Title: Gallus gallus PIK3C2B (Phosphatidylinositol-4-phosphate 3-kinase)

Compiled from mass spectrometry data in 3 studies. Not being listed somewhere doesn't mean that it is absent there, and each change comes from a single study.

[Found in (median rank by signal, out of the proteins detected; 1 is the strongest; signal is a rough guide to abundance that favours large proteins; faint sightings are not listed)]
  bursa of Fabricius (Gallus gallus with Reticuloendotheliosis virus) | rank 3100 of 5600 (1 study)
  brain | rank 3600 of 6300 (1 study)
  chondrogenic micromass culture | rank 3500 of 5900 (1 study)

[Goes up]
  day 15 vs day 1 of chondrogenic culture [chondrogenic micromass cultures from chicken embryonic limb bud chondroprogenitor cells]: 1.6x (n=3)